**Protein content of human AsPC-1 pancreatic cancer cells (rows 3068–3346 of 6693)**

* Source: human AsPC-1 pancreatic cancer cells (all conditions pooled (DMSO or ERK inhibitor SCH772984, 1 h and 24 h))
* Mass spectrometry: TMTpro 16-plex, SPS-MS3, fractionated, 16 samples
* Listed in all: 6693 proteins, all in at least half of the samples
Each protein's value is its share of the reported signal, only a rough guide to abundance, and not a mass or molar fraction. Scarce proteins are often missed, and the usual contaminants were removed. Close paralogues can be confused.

* DNA/RNA-binding protein KIN17 (KIN); 39 ppm
* Transcription elongation factor A protein-like 4 (TCEAL4); 39 ppm
* Telomere length regulation protein TEL2 homolog (TELO2); 39 ppm
* E3 ubiquitin-protein ligase CBL (CBL); 38 ppm
* Stromal membrane-associated protein 1 (SMAP1); 38 ppm
* Adenosine 3'-phospho 5'-phosphosulfate transporter 1 (SLC35B2); 38 ppm
* Interferon-inducible double-stranded RNA-dependent protein kinase activator A (PRKRA); 38 ppm
* Conserved oligomeric Golgi complex subunit 5 (COG5); 38 ppm
* Integrator complex subunit 6 (INTS6); 38 ppm
* Protein kinase C iota type (PRKCI); 38 ppm
* cAMP-dependent protein kinase catalytic subunit alpha (PRKACA); 38 ppm
* Protein canopy homolog 2 (CNPY2); 38 ppm
* Membrane-bound acylglycerophosphatidylinositol O-acyltransferase MBOAT7 (MBOAT7); 38 ppm
* 5'-nucleotidase domain-containing protein 3 (NT5DC3); 38 ppm
* Cyclin-dependent kinase 18 (CDK18); 38 ppm
* ATP synthase F(0) complex subunit 8 (MT-ATP8); 38 ppm
* Glycogen synthase kinase-3 beta (GSK3B); 38 ppm
* Protein phosphatase 1 regulatory subunit 14B (PPP1R14B); 38 ppm
* Protein enabled homolog (ENAH); 38 ppm
* Unconventional prefoldin RPB5 interactor 1 (URI1); 38 ppm
* UPF0598 protein C8orf82 (C8orf82); 38 ppm
* TBC1 domain family member 2A (TBC1D2); 38 ppm
* Guanylate kinase (GUK1); 38 ppm
* Ly6/PLAUR domain-containing protein 3 (LYPD3); 38 ppm
* Importin-11 (IPO11); 38 ppm
* Endoplasmic reticulum-Golgi intermediate compartment protein 3 (ERGIC3); 38 ppm
* RNA-binding protein 12B (RBM12B); 38 ppm
* Threonine--tRNA ligase, mitochondrial (TARS2); 38 ppm
* Trafficking protein particle complex subunit 3 (TRAPPC3); 38 ppm
* Dysbindin (DTNBP1); 38 ppm
* Serine dehydratase-like (SDSL); 38 ppm
* Phosphomevalonate kinase (PMVK); 38 ppm
* MAP7 domain-containing protein 1 (MAP7D1); 38 ppm
* E3 ubiquitin-protein ligase DTX3L (DTX3L); 38 ppm
* Serine/threonine-protein phosphatase 2A 56 kDa regulatory subunit epsilon isoform (PPP2R5E); 38 ppm
* Mitochondrial fission 1 protein (FIS1); 38 ppm
* ADP-ribose glycohydrolase MACROD1 (MACROD1); 38 ppm
* Ankyrin repeat and MYND domain-containing protein 2 (ANKMY2); 38 ppm
* Uncharacterized protein FLJ45252 (Q6ZSR9); 38 ppm
* Partner of Y14 and mago (PYM1); 38 ppm
* Exportin-4 (XPO4); 38 ppm
* Ubiquitin-conjugating enzyme E2 R2 (UBE2R2); 38 ppm
* ELMO domain-containing protein 2 (ELMOD2); 38 ppm
* DDB1- and CUL4-associated factor 8 (DCAF8); 38 ppm
* Actin-related protein 10 (ACTR10); 38 ppm
* Aurora kinase A (AURKA); 38 ppm
* Transcriptional repressor p66-alpha (GATAD2A); 38 ppm
* Protein FAM234A (FAM234A); 38 ppm
* Protein FAM177A1 (FAM177A1); 38 ppm
* NADH dehydrogenase [ubiquinone] 1 alpha subcomplex assembly factor 4 (NDUFAF4); 38 ppm
* DNA polymerase delta catalytic subunit (POLD1); 38 ppm
* Anoctamin-1 (ANO1); 38 ppm
* Rab GTPase-activating protein 1-like (RABGAP1L); 38 ppm
* RING finger protein 214 (RNF214); 38 ppm
* NADH dehydrogenase [ubiquinone] 1 alpha subcomplex subunit 11 (NDUFA11); 38 ppm
* Stromal interaction molecule 1 (STIM1); 38 ppm
* Chloride channel CLIC-like protein 1 (CLCC1); 38 ppm
* Enhancer of mRNA-decapping protein 3 (EDC3); 37 ppm
* Protein transport protein Sec24B (SEC24B); 37 ppm
* Carboxyl-terminal PDZ ligand of neuronal nitric oxide synthase protein (NOS1AP); 37 ppm
* Rho guanine nucleotide exchange factor 7 (ARHGEF7); 37 ppm
* Pseudouridylate synthase TRUB1 (TRUB1); 37 ppm
* Acyl-coenzyme A synthetase ACSM3, mitochondrial (ACSM3); 37 ppm
* Spliceosome-associated protein CWC15 homolog (CWC15); 37 ppm
* Guanine nucleotide-binding protein G(I)/G(S)/G(O) subunit gamma-5 (GNG5/GNG5B); 37 ppm
* Regulator of MON1-CCZ1 complex (RMC1); 37 ppm
* Protein FRG1 (FRG1); 37 ppm
* Acyl-coenzyme A thioesterase 8 (ACOT8); 37 ppm
* Exosome complex component CSL4 (EXOSC1); 37 ppm
* Dolichyl-phosphate beta-glucosyltransferase (ALG5); 37 ppm
* Transcriptional repressor p66-beta (GATAD2B); 37 ppm
* Basement membrane-specific heparan sulfate proteoglycan core protein (HSPG2); 37 ppm
* Calcium uniporter protein, mitochondrial (MCU); 37 ppm
* Cytochrome c oxidase subunit 7A2-like, mitochondrial (COX7A2L); 37 ppm
* Ras-related protein Rap-1A (RAP1A); 37 ppm
* Origin recognition complex subunit 4 (ORC4); 37 ppm
* Cyclin-dependent kinase 2 (CDK2); 37 ppm
* 2-oxoisovalerate dehydrogenase subunit alpha, mitochondrial (BCKDHA); 37 ppm
* Casein kinase I isoform delta (CSNK1D); 37 ppm
* Prostaglandin reductase 2 (PTGR2); 37 ppm
* Tether containing UBX domain for GLUT4 (ASPSCR1); 37 ppm
* Histone deacetylase complex subunit SAP130 (SAP130); 37 ppm
* Motile sperm domain-containing protein 2 (MOSPD2); 37 ppm
* Alanine--tRNA ligase, mitochondrial (AARS2); 37 ppm
* Bridge-like lipid transfer protein family member 3B (BLTP3B); 37 ppm
* E3 ubiquitin-protein ligase TRIM23 (TRIM23); 37 ppm
* Methylmalonate-semialdehyde/malonate-semialdehyde dehydrogenase [acylating], mitochondrial (ALDH6A1); 37 ppm
* Flotillin-2 (FLOT2); 37 ppm
* Partitioning defective 6 homolog beta (PARD6B); 37 ppm
* Serine incorporator 3 (SERINC3); 37 ppm
* Sulfotransferase 2B1 (SULT2B1); 37 ppm
* Dehydrogenase/reductase SDR family member 4 (DHRS4); 37 ppm
* Oxaloacetate tautomerase FAHD2A, mitochondrial (FAHD2A/FAHD2B); 37 ppm
* Beta-1,4-galactosyltransferase 1 (B4GALT1); 37 ppm
* WD repeat-containing protein 70 (WDR70); 37 ppm
* Thrombospondin-1 (THBS1); 37 ppm
* Zinc transporter ZIP10 (SLC39A10); 37 ppm
* Calmodulin-regulated spectrin-associated protein 3 (CAMSAP3); 37 ppm
* Polycomb protein SUZ12 (SUZ12); 37 ppm
* Leucine--tRNA ligase, mitochondrial (LARS2); 37 ppm
* Serine/threonine-protein phosphatase PGAM5, mitochondrial (PGAM5); 37 ppm
* Mitochondrial Rho GTPase 1 (RHOT1); 36 ppm
* Mitogen-activated protein kinase kinase kinase 5 (MAP3K5); 36 ppm
* Receptor tyrosine-protein kinase erbB-3 (ERBB3); 36 ppm
* Protein wntless homolog (WLS); 36 ppm
* Esterase OVCA2 (OVCA2); 36 ppm
* Nucleolar GTP-binding protein 2 (GNL2); 36 ppm
* Lymphoid-specific helicase (HELLS); 36 ppm
* Spermatogenesis-defective protein 39 homolog (VIPAS39); 36 ppm
* PH-interacting protein (PHIP); 36 ppm
* General transcription and DNA repair factor IIH helicase subunit XPD (ERCC2); 36 ppm
* WD repeat and HMG-box DNA-binding protein 1 (WDHD1); 36 ppm
* Serine/arginine-rich splicing factor 6 (SRSF6); 36 ppm
* E3 ubiquitin-protein ligase ARIH2 (ARIH2); 36 ppm
* FAST kinase domain-containing protein 5, mitochondrial (FASTKD5); 36 ppm
* Transmembrane protein 263 (TMEM263); 36 ppm
* Zinc finger protein-like 1 (ZFPL1); 36 ppm
* Transmembrane protein 245 (TMEM245); 36 ppm
* GPI-anchor transamidase component PIGT (PIGT); 36 ppm
* CCR4-NOT transcription complex subunit 7 (CNOT7); 36 ppm
* Sphingomyelin phosphodiesterase 4 (SMPD4); 36 ppm
* Mitochondrial import receptor subunit TOM20 homolog (TOMM20); 36 ppm
* Cytochrome c oxidase assembly factor 7 (COA7); 36 ppm
* Electron transfer flavoprotein-ubiquinone oxidoreductase, mitochondrial (ETFDH); 36 ppm
* Nuclear ubiquitous casein and cyclin-dependent kinase substrate 1 (NUCKS1); 36 ppm
* Serine-protein kinase ATM (ATM); 36 ppm
* Specifically androgen-regulated gene protein (SARG); 36 ppm
* Mitofusin-1 (MFN1); 36 ppm
* Conserved oligomeric Golgi complex subunit 4 (COG4); 36 ppm
* Serine/threonine-protein kinase TAO1 (TAOK1); 36 ppm
* Protein NDRG3 (NDRG3); 36 ppm
* Elongator complex protein 2 (ELP2); 36 ppm
* Interferon regulatory factor 2-binding protein 2 (IRF2BP2); 36 ppm
* Lariat debranching enzyme (DBR1); 36 ppm
* Holocytochrome c-type synthase (HCCS); 36 ppm
* Metaxin-1 (MTX1); 36 ppm
* E3 ubiquitin-protein ligase listerin (LTN1); 36 ppm
* Heat shock 70 kDa protein 13 (HSPA13); 36 ppm
* Methylthioribulose-1-phosphate dehydratase (APIP); 36 ppm
* Rab9 effector protein with kelch motifs (RABEPK); 36 ppm
* Nucleolar pre-ribosomal-associated protein 1 (URB1); 36 ppm
* PRKC apoptosis WT1 regulator protein (PAWR); 36 ppm
* Ubiquitin-conjugating enzyme E2 variant 2 (UBE2V2); 36 ppm
* Echinoderm microtubule-associated protein-like 2 (EML2); 36 ppm
* Protein CMSS1 (CMSS1); 35 ppm
* Centromere protein V (CENPV); 35 ppm
* Protein odr-4 homolog (ODR4); 35 ppm
* Dynein axonemal assembly factor 5 (DNAAF5); 35 ppm
* Selenocysteine lyase (SCLY); 35 ppm
* Endoplasmic reticulum junction formation protein lunapark (LNPK); 35 ppm
* RCC1-like G exchanging factor-like protein (RCC1L); 35 ppm
* Choline-phosphate cytidylyltransferase A (PCYT1A); 35 ppm
* Guanine nucleotide-binding protein G(I)/G(S)/G(O) subunit gamma-4 (GNG4); 35 ppm
* GATOR2 complex protein MIOS (MIOS); 35 ppm
* Eukaryotic peptide chain release factor GTP-binding subunit ERF3B (GSPT2); 35 ppm
* Mannose-6-phosphate isomerase (MPI); 35 ppm
* Clarin-3 (CLRN3); 35 ppm
* Dehydrogenase/reductase SDR family member 7B (DHRS7B); 35 ppm
* Corrinoid adenosyltransferase MMAB (MMAB); 35 ppm
* Peptide chain release factor 1, mitochondrial (MTRF1); 35 ppm
* SWI/SNF-related matrix-associated actin-dependent regulator of chromatin subfamily E member 1 (SMARCE1); 35 ppm
* Kinetochore protein Nuf2 (NUF2); 35 ppm
* Tight junction protein ZO-3 (TJP3); 35 ppm
* Proteasome assembly chaperone 2 (PSMG2); 35 ppm
* Kinetochore protein NDC80 homolog (NDC80); 35 ppm
* Nuclear receptor corepressor 1 (NCOR1); 35 ppm
* Importin subunit alpha-5 (KPNA1); 35 ppm
* CCN family member 1 (CCN1); 35 ppm
* Carnosine N-methyltransferase (CARNMT1); 35 ppm
* Polyadenylate-binding protein 2 (PABPN1); 35 ppm
* Proteasome assembly chaperone 3 (PSMG3); 35 ppm
* Large ribosomal subunit protein bL9m (MRPL9); 35 ppm
* Titin (TTN); 35 ppm
* Mediator of RNA polymerase II transcription subunit 16 (MED16); 35 ppm
* Phosphoinositide 3-kinase regulatory subunit 4 (PIK3R4); 35 ppm
* Aldehyde dehydrogenase family 3 member B1 (ALDH3B1); 35 ppm
* Pleckstrin-2 (PLEK2); 35 ppm
* E3 ubiquitin-protein ligase RNF114 (RNF114); 35 ppm
* Probable cysteine--tRNA ligase, mitochondrial (CARS2); 34 ppm
* Integral membrane protein 2B (ITM2B); 34 ppm
* Transducin-like enhancer protein 3 (TLE3); 34 ppm
* E3 ubiquitin-protein ligase KCMF1 (KCMF1); 34 ppm
* Leucine-rich repeat and calponin homology domain-containing protein 1 (LRCH1); 34 ppm
* Delta(14)-sterol reductase LBR (LBR); 34 ppm
* U2 small nuclear ribonucleoprotein B'' (SNRPB2); 34 ppm
* Large ribosomal subunit protein bL20m (MRPL20); 34 ppm
* Tax1-binding protein 3 (TAX1BP3); 34 ppm
* Platelet-activating factor acetylhydrolase IB subunit alpha2 (PAFAH1B2); 34 ppm
* Deaminated glutathione amidase (NIT1); 34 ppm
* A-kinase anchor protein 8 (AKAP8); 34 ppm
* Cyclin-K (CCNK); 34 ppm
* Sedoheptulokinase (SHPK); 34 ppm
* Probable JmjC domain-containing histone demethylation protein 2C (JMJD1C); 34 ppm
* Dynactin subunit 4 (DCTN4); 34 ppm
* Transforming acidic coiled-coil-containing protein 2 (TACC2); 34 ppm
* RNA-binding motif, single-stranded-interacting protein 1 (RBMS1); 34 ppm
* Uncharacterized protein C6orf141 (C6orf141); 34 ppm
* Serine/threonine-protein phosphatase 2A 56 kDa regulatory subunit gamma isoform (PPP2R5C); 34 ppm
* Mucin-13 (MUC13); 34 ppm
* Semaphorin-4B (SEMA4B); 34 ppm
* Protein transport protein Sec61 subunit beta (SEC61B); 34 ppm
* Tubulin gamma-1 chain (TUBG1/TUBG2); 34 ppm
* Methylosome subunit pICln (CLNS1A); 34 ppm
* Zinc finger and SCAN domain-containing protein 26 (ZSCAN26); 34 ppm
* Osteoclast-stimulating factor 1 (OSTF1); 34 ppm
* Rhotekin (RTKN); 34 ppm
* UV excision repair protein RAD23 homolog A (RAD23A); 34 ppm
* DNA excision repair protein ERCC-6-like (ERCC6L); 34 ppm
* 5-formyltetrahydrofolate cyclo-ligase (MTHFS); 34 ppm
* Ribonucleoprotein PTB-binding 1 (RAVER1); 34 ppm
* D-aminoacyl-tRNA deacylase 1 (DTD1); 34 ppm
* Abl interactor 1 (ABI1); 34 ppm
* ATP-dependent DNA helicase Q5 (RECQL5); 34 ppm
* NADH dehydrogenase [ubiquinone] 1 alpha subcomplex assembly factor 3 (NDUFAF3); 34 ppm
* Inactive tyrosine-protein kinase PRAG1 (PRAG1); 34 ppm
* Hydroxyacylglutathione hydrolase, mitochondrial (HAGH); 34 ppm
* Cystathionine gamma-lyase (CTH); 34 ppm
* Large ribosomal subunit protein eL43 (RPL37A); 34 ppm
* DnaJ homolog subfamily C member 10 (DNAJC10); 34 ppm
* Cytoplasmic dynein 2 intermediate chain 2 (DYNC2I2); 34 ppm
* Mitochondrial import inner membrane translocase subunit Tim9 (TIMM9); 34 ppm
* Helicase SRCAP (SRCAP); 34 ppm
* Malonyl-CoA-acyl carrier protein transacylase, mitochondrial (MCAT); 34 ppm
* Glucocorticoid modulatory element-binding protein 2 (GMEB2); 33 ppm
* Mitotic deacetylase-associated SANT domain protein (MIDEAS); 33 ppm
* Acetyl-CoA acetyltransferase, cytosolic (ACAT2); 33 ppm
* E3 ubiquitin-protein ligase UBR1 (UBR1); 33 ppm
* Tripartite motif-containing protein 3 (TRIM3); 33 ppm
* Serine/threonine-protein kinase RIO3 (RIOK3); 33 ppm
* Rap guanine nucleotide exchange factor 6 (RAPGEF6); 33 ppm
* Small ribosomal subunit protein uS2m (MRPS2); 33 ppm
* Vacuolar ATPase assembly integral membrane protein VMA21 (VMA21); 33 ppm
* Phosphatidylinositol 4-kinase alpha (PI4KA); 33 ppm
* Mixed lineage kinase domain-like protein (MLKL); 33 ppm
* Protein FAN (NSMAF); 33 ppm
* Ribonuclease P protein subunit p25 (RPP25); 33 ppm
* (E3-independent) E2 ubiquitin-conjugating enzyme (UBE2O); 33 ppm
* Ral GTPase-activating protein subunit alpha-1 (RALGAPA1); 33 ppm
* Beclin-1 (BECN1); 33 ppm
* HEAT repeat-containing protein 3 (HEATR3); 33 ppm
* Spliceosome-associated protein CWC27 homolog (CWC27); 33 ppm
* Capping protein-inhibiting regulator of actin dynamics (CRACD); 33 ppm
* Rac GTPase-activating protein 1 (RACGAP1); 33 ppm
* Terminal uridylyltransferase 7 (TUT7); 33 ppm
* Centrosomal protein of 170 kDa protein B (CEP170B); 33 ppm
* N-acetylgalactosamine-6-sulfatase (GALNS); 33 ppm
* Rotatin (RTTN); 33 ppm
* Pogo transposable element with ZNF domain (POGZ); 33 ppm
* Liprin-beta-2 (PPFIBP2); 33 ppm
* Exosome complex component RRP45 (EXOSC9); 33 ppm
* Myomegalin (PDE4DIP); 33 ppm
* Paladin (PALD1); 33 ppm
* Phosphatidylinositol 3-kinase catalytic subunit type 3 (PIK3C3); 33 ppm
* Thyroid transcription factor 1-associated protein 26 (CCDC59); 33 ppm
* ER membrane protein complex subunit 8 (EMC8); 33 ppm
* Putative E3 ubiquitin-protein ligase UBR7 (UBR7); 33 ppm
* Uridine-cytidine kinase 2 (UCK2); 33 ppm
* Protein UXT (UXT); 33 ppm
* Zinc finger CCCH-type with G patch domain-containing protein (ZGPAT); 33 ppm
* Protein phosphatase 1B (PPM1B); 33 ppm
* RNA exonuclease 4 (REXO4); 33 ppm
* Microtubule-associated protein 1 light chain 3 beta (MAP1LC3B/MAP1LC3B2); 33 ppm
* ATP-dependent RNA helicase DDX55 (DDX55); 32 ppm
* Calcium/calmodulin-dependent protein kinase type II subunit gamma (CAMK2G); 32 ppm
* Stromal cell-derived factor 2-like protein 1 (SDF2L1); 32 ppm
* Translation initiation factor eIF2 assembly protein (CDC123); 32 ppm
* Proton-coupled zinc antiporter SLC30A5 (SLC30A5); 32 ppm
* NFX1-type zinc finger-containing protein 1 (ZNFX1); 32 ppm
* Synaptojanin-2 (SYNJ2); 32 ppm
* Oxysterol-binding protein-related protein 5 (OSBPL5); 32 ppm
* Uracil-DNA glycosylase (UNG); 32 ppm
* Coiled-coil domain-containing protein 91 (CCDC91); 32 ppm
* High affinity cationic amino acid transporter 1 (SLC7A1); 32 ppm
* Protein phosphatase 1A (PPM1A); 32 ppm
* Stromal cell-derived factor 2 (SDF2); 32 ppm
* Desmocollin-2 (DSC2); 32 ppm
* Testis-expressed protein 10 (TEX10); 32 ppm
* Telomeric repeat-binding factor 2 (TERF2); 32 ppm
* Caskin-2 (CASKIN2); 32 ppm